## Bacillus subtilis mutM (Formamidopyrimidine-DNA glycosylase)

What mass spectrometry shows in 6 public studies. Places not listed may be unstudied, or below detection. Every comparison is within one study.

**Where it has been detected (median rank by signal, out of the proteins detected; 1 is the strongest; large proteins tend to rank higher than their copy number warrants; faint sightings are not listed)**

• cultured cells; no. 950 of 1700 (4 studies, 730 to 1200)
• spores; no. 920 of 1300 (1 study)
• pellicle biofilm; no. 1500 of 2500 (1 study)

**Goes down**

• 20 h vs 8 h of biofilm growth [pellicle biofilm of Bacillus subtilis NCIB 3610]: 6.9x (n=3)
• 32 h vs 8 h of biofilm growth [pellicle biofilm of Bacillus subtilis NCIB 3610]: 4.8x (n=3)